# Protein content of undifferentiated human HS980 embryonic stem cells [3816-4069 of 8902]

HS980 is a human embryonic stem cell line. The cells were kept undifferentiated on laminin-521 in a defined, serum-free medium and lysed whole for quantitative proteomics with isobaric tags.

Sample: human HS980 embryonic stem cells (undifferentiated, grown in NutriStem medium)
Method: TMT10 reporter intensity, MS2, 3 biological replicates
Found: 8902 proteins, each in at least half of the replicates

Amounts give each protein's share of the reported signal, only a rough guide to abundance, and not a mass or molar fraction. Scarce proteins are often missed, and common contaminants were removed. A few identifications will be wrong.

Gene,Name,Amount (ppm)
RETSAT,"All-trans-retinol 13,14-reductase",57
ERI1,3'-5' exoribonuclease 1,57
SAMD4B,Protein Smaug homolog 2,57
MYG1,MYG1 exonuclease,57
HGH1,Protein HGH1 homolog,57
AP1G2,AP-1 complex subunit gamma-like 2,57
NOA1,Nitric oxide-associated protein 1,57
CISD2,CDGSH iron-sulfur domain-containing protein 2,57
L3MBTL2,Lethal(3)malignant brain tumor-like protein 2,57
NECTIN1,Nectin-1,57
DHFR,Dihydrofolate reductase,57
VANGL2,Vang-like protein 2,57
S100A13,Protein S100-A13,57
EXOSC6,Exosome complex component MTR3,57
CDK2,Cyclin-dependent kinase 2,57
MED25,Mediator of RNA polymerase II transcription subunit 25,57
TP53I11,Tumor protein p53-inducible protein 11,57
PRR5-ARHGAP8,PRR5-ARHGAP8 readthrough,57
PIGK,GPI-anchor transamidase,57
ARHGEF5,Rho guanine nucleotide exchange factor 5,57
PHC1,Polyhomeotic-like protein 1,57
NFS1,Cysteine desulfurase,57
TIMM23/TIMM23B,Mitochondrial import inner membrane translocase subunit Tim23,57
GINS4,DNA replication complex GINS protein SLD5,57
CDYL,Chromodomain Y-like protein,57
HSPA13,Heat shock 70 kDa protein 13,57
MTX2,Metaxin-2,57
RALGAPB,Ral GTPase-activating protein subunit beta,57
SCAF4,SR-related and CTD-associated factor 4,57
KAT8,Histone acetyltransferase KAT8,57
FCHO2,F-BAR domain only protein 2,57
CLTB,Clathrin light chain B,57
GOLGA7,Golgin subfamily A member 7,57
MRPS12,Small ribosomal subunit protein uS12m,57
CD276,CD276 antigen,57
ZNF330,Zinc finger protein 330,57
MRS2,"Magnesium transporter MRS2 homolog, mitochondrial",57
HPF1,Histone PARylation factor 1,57
SENP6,Sentrin-specific protease 6,57
PLEKHO2,Pleckstrin homology domain-containing family O member 2,57
KDM2A,Lysine-specific demethylase 2A,57
COG5,Conserved oligomeric Golgi complex subunit 5,56
BABAM2,BRISC and BRCA1-A complex member 2,56
CORO2A,Coronin-2A,56
MTNAP1,Mitochondrial nucleoid-associated protein 1,56
SCCPDH,Saccharopine dehydrogenase-like oxidoreductase,56
RFTN1,Raftlin,56
SLC25A29,Mitochondrial basic amino acids transporter,56
ATP5MC2/ATP5MC1/ATP5MC3,"ATP synthase F(0) complex subunit C2, mitochondrial",56
C7orf25,UPF0415 protein C7orf25,56
ALG13,UDP-N-acetylglucosamine transferase subunit ALG13,56
SMIM12,Small integral membrane protein 12,56
CD109,CD109 antigen,56
UHRF2,E3 ubiquitin-protein ligase UHRF2,56
GATB,"Glutamyl-tRNA(Gln) amidotransferase subunit B, mitochondrial",56
HDAC7,Histone deacetylase 7,56
COL4A2,Collagen alpha-2(IV) chain,56
ADGRL2,Adhesion G protein-coupled receptor L2,56
GABARAPL2,Gamma-aminobutyric acid receptor-associated protein-like 2,56
APIP,Methylthioribulose-1-phosphate dehydratase,56
SPAG7,Sperm-associated antigen 7,56
MKRN2,E3 ubiquitin-protein ligase makorin-2,56
HEATR5B,HEAT repeat-containing protein 5B,56
MRPL10,Large ribosomal subunit protein uL10m,56
CEP192,Centrosomal protein of 192 kDa,56
AP4B1,AP-4 complex subunit beta-1,56
TOMM5,Mitochondrial import receptor subunit TOM5 homolog,56
DOCK6,Dedicator of cytokinesis protein 6,56
RIMOC1,RAB7A-interacting MON1-CCZ1 complex subunit 1,56
TRAPPC6B,Trafficking protein particle complex subunit 6B,56
GSK3A,Glycogen synthase kinase-3 alpha,56
SGO2,Shugoshin 2,56
SAP130,Histone deacetylase complex subunit SAP130,56
SGTB,Small glutamine-rich tetratricopeptide repeat-containing protein beta,56
IDO1,"Indoleamine 2,3-dioxygenase 1",56
CDC34,Ubiquitin-conjugating enzyme E2 R1,56
SHPK,Sedoheptulokinase,56
ARMC1,Armadillo repeat-containing protein 1,56
ZC4H2,Zinc finger C4H2 domain-containing protein,56
RABGEF1,Rab5 GDP/GTP exchange factor,56
NENF,Neudesin,56
UBE2H,Ubiquitin-conjugating enzyme E2 H,56
FBXO7,F-box only protein 7,56
TIMELESS,Protein timeless homolog,56
VPS39,Vam6/Vps39-like protein,56
CDC42BPG,Serine/threonine-protein kinase MRCK gamma,56
AUP1,Lipid droplet-regulating VLDL assembly factor AUP1,56
PTGIS,Prostacyclin synthase,56
ACSF3,"Malonate--CoA ligase ACSF3, mitochondrial",56
PPP1R12C,Protein phosphatase 1 regulatory subunit 12C,56
ATP6V1G1,V-type proton ATPase subunit G 1,56
NDUFB4,NADH dehydrogenase [ubiquinone] 1 beta subcomplex subunit 4,56
WDR6,tRNA (34-2'-O)-methyltransferase regulator WDR6,55
SEPTIN3,Neuronal-specific septin-3,55
UBAC1,Ubiquitin-associated domain-containing protein 1,55
MPHOSPH6,M-phase phosphoprotein 6,55
ACOT13,Acyl-coenzyme A thioesterase 13,55
ORC6,Origin recognition complex subunit 6,55
GEMIN7,Gem-associated protein 7,55
ZNF384,Zinc finger protein 384,55
GTF2B,Transcription initiation factor IIB,55
ABHD12,Lysophosphatidylserine lipase ABHD12,55
TBL1X,F-box-like/WD repeat-containing protein TBL1X,55
SYNJ2BP,Synaptojanin-2-binding protein,55
TGM2,Protein-glutamine gamma-glutamyltransferase 2,55
CDKN2AIPNL,CDKN2AIP N-terminal-like protein,55
XPO6,Exportin-6,55
DNAAF10,Dynein axonemal assembly factor 10,55
PHRF1,PHD and RING finger domain-containing protein 1,55
STK35,Serine/threonine-protein kinase 35,55
NCK1,SH2/SH3 adapter protein NCK1,55
RHOT2,Mitochondrial Rho GTPase 2,55
RMND5A,E3 ubiquitin-protein transferase RMND5A,55
EXOSC5,Exosome complex component RRP46,55
ETHE1,"Persulfide dioxygenase ETHE1, mitochondrial",55
INTS6,Integrator complex subunit 6,55
PNKP,Bifunctional polynucleotide phosphatase/kinase,55
UNG,Uracil-DNA glycosylase,55
L2HGDH,"L-2-hydroxyglutarate dehydrogenase, mitochondrial",55
ITSN2,Intersectin-2,55
RINT1,RAD50-interacting protein 1,55
SAR1B,Small COPII coat GTPase SAR1B,55
UQCRH/UQCRHL,"Cytochrome b-c1 complex subunit 6, mitochondrial",55
LGALSL,Galectin-related protein,55
CDK5RAP2,CDK5 regulatory subunit-associated protein 2,55
DRAP1,Dr1-associated corepressor,55
INTS12,Integrator complex subunit 12,55
CBLB,E3 ubiquitin-protein ligase CBL-B,55
UBAC2,Ubiquitin-associated domain-containing protein 2,55
POLR1D,DNA-directed RNA polymerases I and III subunit RPAC2,55
ADPRS,ADP-ribosylhydrolase ARH3,55
PDZD4,PDZ domain-containing protein 4,55
COMMD3-BMI1,Polycomb complex protein BMI-1,55
PPP3R1,Calcineurin subunit B type 1,55
PPP1R13L,RelA-associated inhibitor,55
RPAP2,Putative RNA polymerase II subunit B1 CTD phosphatase RPAP2,55
MYO5B,Unconventional myosin-Vb,54
DNAJC19,Mitochondrial import inner membrane translocase subunit TIM14,54
TUBA4A,Tubulin alpha-4A chain,54
DUSP3,Dual specificity protein phosphatase 3,54
CKS1B,Cyclin-dependent kinases regulatory subunit 1,54
PDXK,Pyridoxal kinase,54
TMA7/TMA7B,Translation machinery-associated protein 7,54
UPP1,Uridine phosphorylase 1,54
COPZ1,Coatomer subunit zeta-1,54
UBE3C,Ubiquitin-protein ligase E3C,54
CMPK1,UMP-CMP kinase,54
MMP2,72 kDa type IV collagenase,54
RBBP9,Serine hydrolase RBBP9,54
TST,Thiosulfate sulfurtransferase,54
FECH,"Ferrochelatase, mitochondrial",54
CCNT1,Cyclin-T1,54
CHUK,Inhibitor of nuclear factor kappa-B kinase subunit alpha,54
GNPAT,Dihydroxyacetone phosphate acyltransferase,54
TMED9,Transmembrane emp24 domain-containing protein 9,54
WAC,WW domain-containing adapter protein with coiled-coil,54
WDR7,WD repeat-containing protein 7,54
NISCH,Nischarin,54
HIRA,Protein HIRA,54
THADA,tRNA (32-2'-O)-methyltransferase regulator THADA,54
NFRKB,Nuclear factor related to kappa-B-binding protein,54
SCIN,Scinderin,54
AGPAT4,1-acyl-sn-glycerol-3-phosphate acyltransferase delta,54
COL11A1,Collagen alpha-1(XI) chain,54
DNMBP,Dynamin-binding protein,54
SSH3,Protein phosphatase Slingshot homolog 3,54
APAF1,Apoptotic protease-activating factor 1,54
NUDCD3,NudC domain-containing protein 3,54
EXOSC4,Exosome complex component RRP41,54
TLE4,Transducin-like enhancer protein 4,54
FZD7,Frizzled-7,54
RSRC1,Serine/Arginine-related protein 53,54
ARL15,ADP-ribosylation factor-like protein 15,54
CFAP298,Cilia- and flagella-associated protein 298,54
MNAT1,CDK-activating kinase assembly factor MAT1,53
TDRP,Testis development-related protein,53
TAF5,Transcription initiation factor TFIID subunit 5,53
CEP97,Centrosomal protein of 97 kDa,53
SF3B5,Splicing factor 3B subunit 5,53
LAMP2,Lysosome-associated membrane glycoprotein 2,53
TOMM22,Mitochondrial import receptor subunit TOM22 homolog,53
SLC35B2,Adenosine 3'-phospho 5'-phosphosulfate transporter 1,53
NFKB2,Nuclear factor NF-kappa-B p100 subunit,53
GSN,Gelsolin,53
MGST1,Microsomal glutathione S-transferase 1,53
CCNL2,Cyclin-L2,53
ARHGEF12,Rho guanine nucleotide exchange factor 12,53
MLKL,Mixed lineage kinase domain-like protein,53
RAB12,Ras-related protein Rab-12,53
SELENON,Selenoprotein N,53
YRDC,Threonylcarbamoyl-AMP synthase,53
SBF1,Myotubularin-related protein 5,53
VWA1,von Willebrand factor A domain-containing protein 1,53
DAGLB,Diacylglycerol lipase-beta,53
NCSTN,Nicastrin,53
TAF7,Transcription initiation factor TFIID subunit 7,53
ERLIN1,Erlin-1,53
SINHCAF,SIN3-HDAC complex-associated factor,53
CCDC93,Coiled-coil domain-containing protein 93,53
GPM6B,Glycoprotein M6B,53
PKP4,Plakophilin-4,53
TAMM41,"Phosphatidate cytidylyltransferase, mitochondrial",53
TSC22D1,TSC22 domain family protein 1,53
BRD1,Bromodomain-containing protein 1,53
EARS2,"Nondiscriminating glutamyl-tRNA synthetase EARS2, mitochondrial",53
DESI2,Deubiquitinase DESI2,53
PRPF18,Pre-mRNA-splicing factor 18,53
AVL9,Late secretory pathway protein AVL9 homolog,53
BCKDHA,"2-oxoisovalerate dehydrogenase subunit alpha, mitochondrial",53
CXXC1,CXXC-type zinc finger protein 1,53
ZDHHC13,Palmitoyltransferase ZDHHC13,53
ARK2N,Protein ARK2N,53
WDR89,WD repeat-containing protein 89,53
H0YC42,Tumor protein D52,53
TMSB15B/TMSB15A,Thymosin beta-15B,53
PCOLCE,Procollagen C-endopeptidase enhancer 1,53
DPH2,2-(3-amino-3-carboxypropyl)histidine synthase subunit 2,53
TBC1D2B,TBC1 domain family member 2B,53
RPS6KA4,Ribosomal protein S6 kinase alpha-4,52
UIMC1,BRCA1-A complex subunit RAP80,52
METTL5,rRNA N(6)-adenosine-methyltransferase METTL5,52
AHDC1,Transcription factor Gibbin,52
COMMD6,COMM domain-containing protein 6,52
STAT6,Signal transducer and activator of transcription 6,52
ABR,Active breakpoint cluster region-related protein,52
GOLM2,Protein GOLM2,52
FAM107B,Protein FAM107B,52
RMDN1,Regulator of microtubule dynamics protein 1,52
MRPL4,Large ribosomal subunit protein uL4m,52
WDR59,GATOR2 complex protein WDR59,52
SPTY2D1,Protein SPT2 homolog,52
ANOS1,Anosmin-1,52
VPS16,Vacuolar protein sorting-associated protein 16 homolog,52
BICRA,BRD4-interacting chromatin-remodeling complex-associated protein,52
P3H3,Prolyl 3-hydroxylase 3,52
TFCP2,Alpha-globin transcription factor CP2,52
ARL6IP4,ADP-ribosylation factor-like protein 6-interacting protein 4,52
NIBAN1,Protein Niban 1,52
AUTS2,Autism susceptibility gene 2 protein,52
CEP290,Centrosomal protein of 290 kDa,52
ZBTB10,Zinc finger and BTB domain-containing protein 10,52
FAM193A,Protein FAM193A,52
HIC2,Hypermethylated in cancer 2 protein,52
RTL8A/RTL8C/RTL8B,Retrotransposon Gag-like protein 8A,52
TCF3,Transcription factor E2-alpha,52
COL3A1,Collagen alpha-1(III) chain,52
DNASE2,Deoxyribonuclease-2-alpha,52
GATC,"Glutamyl-tRNA(Gln) amidotransferase subunit C, mitochondrial",52
TAB2,TGF-beta-activated kinase 1 and MAP3K7-binding protein 2,52
ARIH2,E3 ubiquitin-protein ligase ARIH2,52
SSR4,Translocon-associated protein subunit delta,52
UBE2J1,Ubiquitin-conjugating enzyme E2 J1,52
ALKBH5,RNA demethylase ALKBH5,52
PHPT1,14 kDa phosphohistidine phosphatase,52